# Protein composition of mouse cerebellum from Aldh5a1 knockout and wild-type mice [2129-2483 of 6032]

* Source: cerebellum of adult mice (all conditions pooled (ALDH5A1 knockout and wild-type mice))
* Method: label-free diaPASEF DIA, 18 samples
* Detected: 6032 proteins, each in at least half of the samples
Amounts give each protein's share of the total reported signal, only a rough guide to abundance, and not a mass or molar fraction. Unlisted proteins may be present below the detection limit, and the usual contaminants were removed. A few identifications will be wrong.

* Mpv17; 65 ppm
* Mpi; 65 ppm
* Ttl; 65 ppm
* Tmem205; 65 ppm
* Guk1; 65 ppm
* Fig4; 65 ppm
* Akr7a2; 65 ppm
* Nrxn2; 65 ppm
* Snx6; 65 ppm
* Rbbp5; 65 ppm
* Washc2; 65 ppm
* Slc27a4; 64 ppm
* Mtcl3; 64 ppm
* Drg2; 64 ppm
* Hsd11b1; 64 ppm
* Crip2; 64 ppm
* Cdc37; 64 ppm
* Tmed7; 64 ppm
* Acads; 64 ppm
* Hgs; 64 ppm
* Fam120c; 64 ppm
* Nup98; 64 ppm
* Zranb2; 64 ppm
* Eif4g3; 64 ppm
* FAM120A; 64 ppm
* Rasa3; 64 ppm
* Traf3; 64 ppm
* Inpp5j; 64 ppm, found in 17 of 18
* Flot2; 64 ppm
* Hhatl; 64 ppm
* Armc1; 64 ppm
* Slc35b1; 64 ppm, found in 15 of 18
* Atg3; 64 ppm
* Bcar1; 64 ppm
* Pqbp1; 64 ppm
* Nfyc; 64 ppm, found in 17 of 18
* Snw1; 64 ppm
* Impdh2; 64 ppm
* S100a1; 64 ppm
* Wnk2; 64 ppm
* Mid1; 64 ppm, found in 15 of 18
* Ppp2r1b; 63 ppm, found in 10 of 18
* Txndc5; 63 ppm
* Ccar2; 63 ppm
* Stt3b; 63 ppm
* Ptk2; 63 ppm
* Sptbn4; 63 ppm
* Tcea1; 63 ppm
* Fgf1; 63 ppm
* Psmd5; 63 ppm
* Haghl; 63 ppm
* Ly6h; 63 ppm
* Myg1; 63 ppm
* Sec23ip; 63 ppm
* Nup210; 63 ppm
* Alg10b; 63 ppm, found in 16 of 18
* Galk1; 63 ppm
* Col4a1; 63 ppm
* Abcf1; 63 ppm
* Lrrc8d; 63 ppm, found in 13 of 18
* Fahd1; 63 ppm
* Dcps; 63 ppm
* Sf3b6; 63 ppm
* Smarca5; 63 ppm
* Pde4b; 63 ppm
* Rbm10; 63 ppm
* Tbcb; 63 ppm
* Stt3a; 63 ppm
* Gsk3a; 63 ppm
* Plppr3; 63 ppm
* Sec13; 63 ppm
* Jpt2; 62 ppm
* Xrn2; 62 ppm
* Eif3e; 62 ppm
* Bckdha; 62 ppm
* Vps11; 62 ppm
* Eif1; 62 ppm, found in 13 of 18
* Ppp2r5b; 62 ppm
* Apba1; 62 ppm
* Rab9b; 62 ppm, found in 17 of 18
* Snx17; 62 ppm
* Mrps28; 62 ppm
* Me2; 62 ppm
* Myo18a; 62 ppm
* Lamtor5; 62 ppm, found in 17 of 18
* Wwp2; 62 ppm
* Mfn2; 62 ppm
* Ago1; 62 ppm
* Elmo2; 62 ppm
* Gar1; 62 ppm
* Als2; 62 ppm
* Fgb; 62 ppm
* Alg2; 62 ppm
* Rab35; 61 ppm
* Smad4; 61 ppm
* Znf385a; 61 ppm
* Trp53i11; 61 ppm
* Timm44; 61 ppm
* Fahd2a; 61 ppm
* Fam107b; 61 ppm
* Asns; 61 ppm
* Timm22; 61 ppm, found in 16 of 18
* Atg7; 61 ppm
* Supt16h; 61 ppm
* Sort1; 61 ppm
* Rdx; 61 ppm
* Plcb3; 61 ppm
* Ubfd1; 61 ppm
* Pde1a; 61 ppm
* Dgkg; 61 ppm
* Cspg5; 61 ppm
* Araf; 61 ppm
* Lrrc47; 61 ppm
* Hap1; 61 ppm, found in 17 of 18
* Rnps1; 61 ppm
* Map4k4; 61 ppm
* Gabarapl2; 61 ppm
* Ube2o; 61 ppm
* Mrpl39; 61 ppm
* Mark3; 61 ppm
* Suox; 61 ppm
* Asl; 61 ppm, found in 17 of 18
* Prkg1; 61 ppm, found in 16 of 18
* Plbd2; 61 ppm
* Rsu1; 61 ppm
* Itpr2; 61 ppm
* Hccs; 61 ppm
* Clu; 61 ppm
* Cul9; 60 ppm
* Ephb2; 60 ppm
* Pfdn5; 60 ppm
* Tdrkh; 60 ppm
* Papss1; 60 ppm
* Lgi3; 60 ppm
* Isoc2a; 60 ppm
* Oga; 60 ppm
* Dlg3; 60 ppm
* Ppp2r2d; 60 ppm, found in 17 of 18
* Gmppb; 60 ppm
* Opalin; 60 ppm
* Kbtbd11; 60 ppm
* Mrpl13; 60 ppm
* Ncstn; 60 ppm
* Cacng2; 60 ppm
* Ptpra; 60 ppm
* Ik; 60 ppm
* Csnk1g1; 60 ppm
* Selenof; 60 ppm, found in 14 of 18
* Osbpl1a; 60 ppm
* Pls3; 60 ppm
* Chmp3; 60 ppm, found in 17 of 18
* Tsc22d3; 60 ppm
* Ubap2l; 60 ppm
* Shisa6; 60 ppm
* Agpat5; 59 ppm
* Rftn2; 59 ppm
* Ptp4a2; 59 ppm
* Mgst1; 59 ppm
* Scaf4; 59 ppm
* Acy1; 59 ppm
* Rps24; 59 ppm
* Cops8; 59 ppm
* Slc14a1; 59 ppm
* Mrpl40; 59 ppm
* Nrxn1; 59 ppm
* Camsap3; 59 ppm
* Wdr5; 59 ppm
* Grm4; 59 ppm
* Arhgef7; 59 ppm
* Exog; 59 ppm
* Dusp15; 59 ppm
* Nup155; 59 ppm
* Mrps23; 59 ppm
* Pigs; 59 ppm
* Grid2ip; 59 ppm
* Sec14l2; 59 ppm
* Cpq; 59 ppm, found in 15 of 18
* Pnp; 59 ppm
* Dock3; 59 ppm
* Porcn; 59 ppm
* Mast3; 59 ppm, found in 10 of 18
* Mtfp1; 59 ppm, found in 16 of 18
* Gclc; 59 ppm
* Septin9; 58 ppm
* Chgb; 58 ppm
* Emc2; 58 ppm
* Cd2bp2; 58 ppm
* Itih3; 58 ppm
* Mthfd1l; 58 ppm
* Agpat1; 58 ppm
* Stxbp5l; 58 ppm
* Cic; 58 ppm
* Hdhd3; 58 ppm
* Arhgef2; 58 ppm
* Dbt; 58 ppm
* Prex1; 58 ppm
* Sestd1; 58 ppm
* Prpf4; 58 ppm
* Stxbp6; 58 ppm, found in 16 of 18
* Serpina1b; 58 ppm
* Srr; 58 ppm
* Maob; 58 ppm
* Ddx23; 58 ppm
* Amer2; 58 ppm
* Abhd6; 58 ppm
* Adprs; 58 ppm
* Ipcef1; 58 ppm
* Stk26; 58 ppm
* Hip1; 58 ppm
* Slc25a46; 58 ppm
* Aspa; 58 ppm
* Cnot1; 58 ppm
* Flna; 58 ppm
* Acsl5; 58 ppm
* Mrpl50; 57 ppm, found in 17 of 18
* Znf512; 57 ppm
* Pgm3; 57 ppm
* Crtc1; 57 ppm
* Gabra6; 57 ppm, found in 17 of 18
* Cldnd1; 57 ppm, found in 17 of 18
* Ago2; 57 ppm
* Gnaz; 57 ppm
* Dcaf7; 57 ppm
* Eif5b; 57 ppm
* Itfg1; 57 ppm
* Gstz1; 57 ppm
* Slc4a8; 57 ppm
* Syt7; 57 ppm
* Cluh; 57 ppm
* Akr1e2; 57 ppm
* Cxadr; 57 ppm
* Snx4; 57 ppm
* R3hcc1; 57 ppm, found in 16 of 18
* Mia3; 57 ppm
* Lsm4; 57 ppm
* Tapt1; 57 ppm
* Cpne6; 57 ppm
* Mindy2; 57 ppm
* Miga2; 57 ppm
* Mecr; 56 ppm
* Dmac2l; 56 ppm
* Trap1; 56 ppm
* Rcan1; 56 ppm
* Grin1; 56 ppm
* Usp7; 56 ppm
* Snx18; 56 ppm
* Smarcd2; 56 ppm
* Sarm1; 56 ppm
* Sart3; 56 ppm
* Sdr39u1; 56 ppm
* Pde4d; 56 ppm
* Mrps17; 56 ppm
* Rnf14; 56 ppm
* Tubg1; 56 ppm
* Ca7; 56 ppm
* Cd99l2; 56 ppm
* Aspscr1; 56 ppm
* Scrn2; 56 ppm
* Ccdc47; 56 ppm
* Ube2h; 56 ppm, found in 17 of 18
* Hdlbp; 56 ppm
* Ocrl; 56 ppm
* Pacs1; 56 ppm
* Iars2; 56 ppm
* Pgap1; 56 ppm
* Ech1; 56 ppm
* Dab2ip; 56 ppm
* Plekhb1; 56 ppm
* Asah1; 56 ppm
* Golga7; 56 ppm
* Polr2b; 56 ppm
* Hsd17b11; 56 ppm
* Arsa; 55 ppm
* Mtcl1; 55 ppm
* Timm9; 55 ppm
* Timm29; 55 ppm
* Polb; 55 ppm, found in 15 of 18
* Pdcd6ip; 55 ppm
* Ylpm1; 55 ppm
* Kif21a; 55 ppm
* Camkv; 55 ppm
* Mtss2; 55 ppm
* Kifbp; 55 ppm
* Ubqln4; 55 ppm
* Hmox2; 55 ppm
* Dis3; 55 ppm
* Fah; 55 ppm
* Rptor; 55 ppm
* Prmt8; 55 ppm
* Gtpbp1; 55 ppm
* Smarca1; 55 ppm
* Vwa5a; 55 ppm
* Cdc40; 55 ppm, found in 16 of 18
* Slc2a3; 55 ppm
* Cdc42bpb; 55 ppm
* Atp6v0c; 55 ppm, found in 16 of 18
* Anxa7; 55 ppm
* Ighg1; 55 ppm, found in 14 of 18
* Rab9a; 55 ppm
* Tmem14c; 55 ppm, found in 17 of 18
* Tsfm; 55 ppm
* Mrpl58; 55 ppm
* Ctnna1; 55 ppm
* Trim9; 55 ppm
* Trim46; 54 ppm
* Naprt; 54 ppm
* Eef1akmt1; 54 ppm, found in 17 of 18
* Lman1; 54 ppm
* Apool; 54 ppm
* Stk24; 54 ppm
* Kcna1; 54 ppm
* Rimoc1; 54 ppm
* Sap18; 54 ppm
* Ciao2b; 54 ppm
* Thtpa; 54 ppm
* Ythdf2; 54 ppm
* Faah; 54 ppm, found in 16 of 18
* Lsm2; 54 ppm, found in 17 of 18
* Tusc3; 54 ppm
* Etf1; 54 ppm
* Serpinb6; 54 ppm
* Actn1; 54 ppm
* Ppp1r12c; 54 ppm
* Lamtor3; 54 ppm, found in 16 of 18
* Snta1; 54 ppm
* Clip1; 54 ppm
* Gatad2b; 54 ppm
* Lactb; 54 ppm
* Cyp46a1; 54 ppm
* Ppie; 54 ppm, found in 16 of 18
* Cds1; 54 ppm
* Oplah; 54 ppm
* Rwdd1; 54 ppm
* Adsl; 54 ppm
* Prpf40b; 54 ppm
* Rbm25; 54 ppm
* Pdxdc1; 54 ppm
* Nln; 54 ppm
* Ntrk3; 53 ppm
* Tmod3; 53 ppm
* Ptrh2; 53 ppm, found in 17 of 18
* Atp6ap1; 53 ppm, found in 17 of 18
* RtcA; 53 ppm, found in 17 of 18
* Hapln4; 53 ppm
* Fbxo2; 53 ppm
* Scg3; 53 ppm
* Ift22; 53 ppm
* Tom1; 53 ppm
* Braf; 53 ppm
* Brsk2; 53 ppm
* Impact; 53 ppm
* Atp5if1; 53 ppm
* Phospho1; 53 ppm
* Rab31; 53 ppm, found in 17 of 18
* Nrf1; 53 ppm, found in 16 of 18